**LOC101266713 (Glyceraldehyde-3-phosphate dehydrogenase) in Solanum lycopersicum**

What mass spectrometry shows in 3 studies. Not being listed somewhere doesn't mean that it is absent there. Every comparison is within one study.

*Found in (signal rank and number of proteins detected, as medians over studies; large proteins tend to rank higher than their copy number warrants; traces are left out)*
  stamen; rank 310 of 2100 (1 study)
  leaf; rank 580 of 2100 (1 study)

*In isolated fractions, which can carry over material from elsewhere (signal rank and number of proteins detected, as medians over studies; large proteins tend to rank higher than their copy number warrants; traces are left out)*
  phloem exudate; rank 140 of 1900 (1 study)